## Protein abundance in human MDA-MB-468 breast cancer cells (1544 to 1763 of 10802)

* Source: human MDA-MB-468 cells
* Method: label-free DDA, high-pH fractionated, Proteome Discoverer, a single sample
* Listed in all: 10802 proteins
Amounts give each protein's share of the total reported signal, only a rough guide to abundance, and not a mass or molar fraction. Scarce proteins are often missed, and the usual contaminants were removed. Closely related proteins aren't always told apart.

* NUDCD2 (NudC domain-containing protein 2) [0.012%]
* SNX3 (Sorting nexin-3) [0.012%]
* ZRANB2 (Zinc finger Ran-binding domain-containing protein 2) [0.012%]
* S100A10 (Protein S100-A10) [0.012%]
* GM2A (Ganglioside GM2 activator) [0.012%]
* AMPD2 (AMP deaminase 2) [0.012%]
* CBR3 (Carbonyl reductase [NADPH] 3) [0.012%]
* MCMBP (Mini-chromosome maintenance complex-binding protein) [0.012%]
* DDX3X (ATP-dependent RNA helicase DDX3X) [0.012%]
* MAPK13 (Mitogen-activated protein kinase 13) [0.012%]
* PSMG1 (Proteasome assembly chaperone 1) [0.012%]
* UFL1 (E3 UFM1-protein ligase 1) [0.012%]
* GPX1 (Glutathione peroxidase 1) [0.012%]
* KIF2C (Kinesin-like protein KIF2C) [0.012%]
* SUGP2 (SURP and G-patch domain-containing protein 2) [0.012%]
* RAB1B (Ras-related protein Rab-1B) [0.012%]
* EIF2B1 (Translation initiation factor eIF2B subunit alpha) [0.012%]
* SCAF8 (SR-related and CTD-associated factor 8) [0.012%]
* SEH1L (Nucleoporin SEH1) [0.012%]
* NCCRP1 (F-box only protein 50) [0.012%]
* NCBP3 (Nuclear cap-binding protein subunit 3) [0.012%]
* PLOD3 (Multifunctional procollagen lysine hydroxylase and glycosyltransferase LH3) [0.012%]
* UBE2M (NEDD8-conjugating enzyme Ubc12) [0.012%]
* PRPS2 (Ribose-phosphate pyrophosphokinase 2) [0.012%]
* GBF1 (Golgi-specific brefeldin A-resistance guanine nucleotide exchange factor 1) [0.012%]
* DCPS (m7GpppX diphosphatase) [0.012%]
* ERO1A (ERO1-like protein alpha) [0.012%]
* CSTF2 (Cleavage stimulation factor subunit 2) [0.012%]
* ZW10 (Centromere/kinetochore protein zw10 homolog) [0.012%]
* PAF1 (RNA polymerase II-associated factor 1 homolog) [0.012%]
* USP39 (Ubiquitin carboxyl-terminal hydrolase 39) [0.012%]
* TRMT112 (Multifunctional methyltransferase subunit TRM112-like protein) [0.012%]
* COPS3 (COP9 signalosome complex subunit 3) [0.012%]
* LAMTOR1 (Ragulator complex protein LAMTOR1) [0.012%]
* HNRNPH2 (Heterogeneous nuclear ribonucleoprotein H2) [0.012%]
* SRSF10 (Serine/arginine-rich splicing factor 10) [0.012%]
* TYMS (Thymidylate synthase) [0.012%]
* AACS (Acetoacetyl-CoA synthetase) [0.012%]
* EXOC1 (Exocyst complex component 1) [0.012%]
* STRBP (Spermatid perinuclear RNA-binding protein) [0.012%]
* RNPS1 (RNA-binding protein with serine-rich domain 1) [0.012%]
* PSMB5 (Proteasome subunit beta type-5) [0.012%]
* EPS15 (Epidermal growth factor receptor substrate 15) [0.012%]
* DNAAF5 (Dynein axonemal assembly factor 5) [0.012%]
* TMED2 (Transmembrane emp24 domain-containing protein 2) [0.012%]
* KIFC1 (Kinesin-like protein KIFC1) [0.012%]
* ARHGAP35 (Rho GTPase-activating protein 35) [0.012%]
* FAM98B (Protein FAM98B) [0.012%]
* RPS29 (Small ribosomal subunit protein uS14) [0.012%]
* PTCD3 (Small ribosomal subunit protein mS39) [0.012%]
* TMEM43 (Transmembrane protein 43) [0.012%]
* ATP6V1B1 (V-type proton ATPase subunit B, kidney isoform) [0.012%]
* SDF4 (45 kDa calcium-binding protein) [0.012%]
* DDX50 (ATP-dependent RNA helicase DDX50) [0.012%]
* CNPY2 (Protein canopy homolog 2) [0.012%]
* AKAP13 (A-kinase anchor protein 13) [0.012%]
* PTPA (Serine/threonine-protein phosphatase 2A activator) [0.012%]
* ADAM10 (Disintegrin and metalloproteinase domain-containing protein 10) [0.012%]
* NOSIP (Nitric oxide synthase-interacting protein) [0.012%]
* MIA3 (Transport and Golgi organization protein 1 homolog) [0.012%]
* MTDH (Protein LYRIC) [0.012%]
* RSU1 (Ras suppressor protein 1) [0.012%]
* DIS3L2 (DIS3-like exonuclease 2) [0.012%]
* HOMER3 (Homer protein homolog 3) [0.012%]
* ZC3H14 (Zinc finger CCCH domain-containing protein 14) [0.012%]
* UFC1 (Ubiquitin-fold modifier-conjugating enzyme 1) [0.012%]
* PLOD1 (Procollagen-lysine,2-oxoglutarate 5-dioxygenase 1) [0.011%]
* SEC24D (Protein transport protein Sec24D) [0.011%]
* ACAA1 (3-ketoacyl-CoA thiolase, peroxisomal) [0.011%]
* DIAPH3 (Protein diaphanous homolog 3) [0.011%]
* RPAP3 (RNA polymerase II-associated protein 3) [0.011%]
* WDR77 (Methylosome protein WDR77) [0.011%]
* SRSF6 (Serine/arginine-rich splicing factor 6) [0.011%]
* RRS1 (Ribosome biogenesis regulatory protein homolog) [0.011%]
* PES1 (Pescadillo homolog) [0.011%]
* ABHD10 (Palmitoyl-protein thioesterase ABHD10, mitochondrial) [0.011%]
* CPSF1 (Cleavage and polyadenylation specificity factor subunit 1) [0.011%]
* GRPEL1 (GrpE protein homolog 1, mitochondrial) [0.011%]
* CLPX (ATP-dependent clpX-like chaperone, mitochondrial) [0.011%]
* PAK4 (Serine/threonine-protein kinase PAK 4) [0.011%]
* SRRM1 (Serine/arginine repetitive matrix protein 1) [0.011%]
* SMARCD2 (SWI/SNF-related matrix-associated actin-dependent regulator of chromatin subfamily D member 2) [0.011%]
* SVIL (Supervillin) [0.011%]
* GATAD2A (Transcriptional repressor p66-alpha) [0.011%]
* ILK (Scaffold protein ILK) [0.011%]
* TYK2 (Non-receptor tyrosine-protein kinase TYK2) [0.011%]
* ANKRD28 (Serine/threonine-protein phosphatase 6 regulatory ankyrin repeat subunit A) [0.011%]
* EHD4 (EH domain-containing protein 4) [0.011%]
* LBR (Delta(14)-sterol reductase LBR) [0.011%]
* PBRM1 (Protein polybromo-1) [0.011%]
* PCYT2 (Ethanolamine-phosphate cytidylyltransferase) [0.011%]
* SMARCA4 (SWI/SNF-related matrix-associated actin-dependent regulator of chromatin subfamily A member 4) [0.011%]
* ACBD3 (Golgi resident protein GCP60) [0.011%]
* RFC4 (Replication factor C subunit 4) [0.011%]
* ABHD11 (sn-1-specific diacylglycerol lipase ABHD11) [0.011%]
* HMBS (Porphobilinogen deaminase) [0.011%]
* RBM34 (RNA-binding protein 34) [0.011%]
* PRPS1 (Ribose-phosphate pyrophosphokinase 1) [0.011%]
* LAMP1 (Lysosome-associated membrane glycoprotein 1) [0.011%]
* MRPL13 (Large ribosomal subunit protein uL13m) [0.011%]
* AARS2 (Alanine--tRNA ligase, mitochondrial) [0.011%]
* WBP2 (WW domain-binding protein 2) [0.011%]
* ELAC2 (Zinc phosphodiesterase ELAC protein 2) [0.011%]
* RPS27 (Small ribosomal subunit protein eS27) [0.011%]
* TMEM33 (Transmembrane protein 33) [0.011%]
* AHNAK2 (Protein AHNAK2) [0.011%]
* GPX4 (Phospholipid hydroperoxide glutathione peroxidase GPX4) [0.011%]
* RTF1 (RNA polymerase-associated protein RTF1 homolog) [0.011%]
* DIABLO (Diablo IAP-binding mitochondrial protein) [0.011%]
* CDK5 (Cyclin-dependent kinase 5) [0.011%]
* GGA1 (ADP-ribosylation factor-binding protein GGA1) [0.011%]
* SH3GLB1 (Endophilin-B1) [0.011%]
* PCCA (Propionyl-CoA carboxylase alpha chain, mitochondrial) [0.011%]
* SORD (Sorbitol dehydrogenase) [0.011%]
* TRIP12 (E3 ubiquitin-protein ligase TRIP12) [0.011%]
* ZC3H11A (Zinc finger CCCH domain-containing protein 11A) [0.011%]
* TUBB6 (Tubulin beta-6 chain) [0.011%]
* EXOC5 (Exocyst complex component 5) [0.011%]
* SKIC2 (Superkiller complex protein 2) [0.011%]
* XPNPEP1 (Xaa-Pro aminopeptidase 1) [0.011%]
* ERGIC1 (Endoplasmic reticulum-Golgi intermediate compartment protein 1) [0.011%]
* NUDCD1 (NudC domain-containing protein 1) [0.011%]
* DUT (Deoxyuridine 5'-triphosphate nucleotidohydrolase, mitochondrial) [0.011%]
* XRCC1 (DNA repair protein XRCC1) [0.011%]
* PPP4R1 (Serine/threonine-protein phosphatase 4 regulatory subunit 1) [0.011%]
* PDLIM7 (PDZ and LIM domain protein 7) [0.011%]
* SUCLG1 (Succinate--CoA ligase [ADP/GDP-forming] subunit alpha, mitochondrial) [0.011%]
* CDC42BPB (Serine/threonine-protein kinase MRCK beta) [0.011%]
* FTSJ3 (pre-rRNA 2'-O-ribose RNA methyltransferase FTSJ3) [0.011%]
* RAE1 (mRNA export factor RAE1) [0.011%]
* TCEA1 (Transcription elongation factor A protein 1) [0.011%]
* NDUFS3 (NADH dehydrogenase [ubiquinone] iron-sulfur protein 3, mitochondrial) [0.011%]
* ZNF207 (BUB3-interacting and GLEBS motif-containing protein ZNF207) [0.011%]
* GCC2 (GRIP and coiled-coil domain-containing protein 2) [0.011%]
* GNG5 (Guanine nucleotide-binding protein G(I)/G(S)/G(O) subunit gamma-5) [0.011%]
* TBL1XR1 (F-box-like/WD repeat-containing protein TBL1XR1) [0.011%]
* NT5C3A (Cytosolic 5'-nucleotidase 3A) [0.011%]
* STAU2 (Double-stranded RNA-binding protein Staufen homolog 2) [0.011%]
* FAF2 (FAS-associated factor 2) [0.011%]
* RAPH1 (Ras-associated and pleckstrin homology domains-containing protein 1) [0.011%]
* MYO9B (Unconventional myosin-IXb) [0.011%]
* LEMD2 (LEM domain-containing protein 2) [0.011%]
* KDM2A (Lysine-specific demethylase 2A) [0.011%]
* SDF2 (Stromal cell-derived factor 2) [0.011%]
* EIF2B4 (Translation initiation factor eIF2B subunit delta) [0.011%]
* NCAPH (Condensin complex subunit 2) [0.011%]
* GALE (UDP-glucose 4-epimerase) [0.011%]
* MARK2 (Serine/threonine-protein kinase MARK2) [0.011%]
* SNX27 (Sorting nexin-27) [0.011%]
* UBQLN4 (Ubiquilin-4) [0.011%]
* SULT2B1 (Sulfotransferase 2B1) [0.011%]
* ATXN2 (Ataxin-2) [0.011%]
* CPSF2 (Cleavage and polyadenylation specificity factor subunit 2) [0.011%]
* ARFIP1 (Arfaptin-1) [0.011%]
* TRIM33 (E3 ubiquitin-protein ligase TRIM33) [0.011%]
* TSR1 (Pre-rRNA-processing protein TSR1 homolog) [0.011%]
* WDR46 (WD repeat-containing protein 46) [0.011%]
* ANKHD1 (Ankyrin repeat and KH domain-containing protein 1) [0.011%]
* PSMB6 (Proteasome subunit beta type-6) [0.011%]
* GCLM (Glutamate--cysteine ligase regulatory subunit) [0.011%]
* ARPC3 (Actin-related protein 2/3 complex subunit 3) [0.011%]
* VPS50 (Syndetin) [0.011%]
* ABHD16A (Phosphatidylserine lipase ABHD16A) [0.011%]
* TSN (Translin) [0.011%]
* TRIP10 (Cdc42-interacting protein 4) [0.011%]
* MRPS5 (Small ribosomal subunit protein uS5m) [0.011%]
* FAM111B (Serine protease FAM111B) [0.011%]
* SACM1L (Phosphatidylinositol-3-phosphatase SAC1) [0.011%]
* SLFN5 (Schlafen family member 5) [0.011%]
* EXOC8 (Exocyst complex component 8) [0.011%]
* SEPTIN10 (Septin-10) [0.011%]
* UCHL5 (Ubiquitin carboxyl-terminal hydrolase isozyme L5) [0.011%]
* FLOT2 (Flotillin-2) [0.011%]
* RARRES1 (Retinoic acid receptor responder protein 1) [0.011%]
* ESD (S-formylglutathione hydrolase) [0.011%]
* NENF (Neudesin) [0.01%]
* PTPN23 (Tyrosine-protein phosphatase non-receptor type 23) [0.01%]
* SPCS2 (Signal peptidase complex subunit 2) [0.01%]
* DCXR (L-xylulose reductase) [0.01%]
* VBP1 (Prefoldin subunit 3) [0.01%]
* CRKL (Crk-like protein) [0.01%]
* TMPO (Lamina-associated polypeptide 2, isoform alpha) [0.01%]
* ELOB (Elongin-B) [0.01%]
* CLPTM1 (Putative lipid scramblase CLPTM1) [0.01%]
* PCM1 (Pericentriolar material 1 protein) [0.01%]
* SGPL1 (Sphingosine-1-phosphate lyase 1) [0.01%]
* RAI1 (Retinoic acid-induced protein 1) [0.01%]
* STK24 (Serine/threonine-protein kinase 24) [0.01%]
* ATAD3A (ATPase family AAA domain-containing protein 3A) [0.01%]
* AKAP8L (A-kinase anchor protein 8-like) [0.01%]
* MEMO1 (Protein MEMO1) [0.01%]
* RPRD2 (Regulation of nuclear pre-mRNA domain-containing protein 2) [0.01%]
* LMO7 (LIM domain only protein 7) [0.01%]
* IRAK1 (Interleukin-1 receptor-associated kinase 1) [0.01%]
* CEP131 (Centrosomal protein of 131 kDa) [0.01%]
* STX7 (Syntaxin-7) [0.01%]
* RSF1 (Remodeling and spacing factor 1) [0.01%]
* AAAS (Aladin) [0.01%]
* INPPL1 (Phosphatidylinositol 3,4,5-trisphosphate 5-phosphatase 2) [0.01%]
* LNPEP (Leucyl-cystinyl aminopeptidase) [0.01%]
* THOC5 (THO complex subunit 5) [0.01%]
* GBE1 (1,4-alpha-glucan-branching enzyme) [0.01%]
* AKR1B10 (Aldo-keto reductase family 1 member B10) [0.01%]
* PTGR1 (Prostaglandin reductase 1) [0.01%]
* XAB2 (Pre-mRNA-splicing factor SYF1) [0.01%]
* CSTF1 (Cleavage stimulation factor subunit 1) [0.01%]
* THOC2 (THO complex subunit 2) [0.01%]
* ITGA6 (Integrin alpha-6) [0.01%]
* PPP2R2A (Serine/threonine-protein phosphatase 2A 55 kDa regulatory subunit B alpha isoform) [0.01%]
* NDUFA9 (NADH dehydrogenase [ubiquinone] 1 alpha subcomplex subunit 9, mitochondrial) [0.01%]
* AKR7A2 (Aflatoxin B1 aldehyde reductase member 2) [0.01%]
* CXADR (Coxsackievirus and adenovirus receptor) [0.01%]
* TSNAX (Translin-associated protein X) [0.01%]
* VPS13C (Intermembrane lipid transfer protein VPS13C) [0.01%]
* KIFBP (KIF-binding protein) [0.01%]
* SF3A2 (Splicing factor 3A subunit 2) [0.01%]
* ALDH1B1 (Aldehyde dehydrogenase X, mitochondrial) [0.01%]
* SH3BP1 (SH3 domain-binding protein 1) [0.01%]
* DHTKD1 (2-oxoadipate dehydrogenase complex component E1) [0.01%]
* SSR1 (Translocon-associated protein subunit alpha) [0.01%]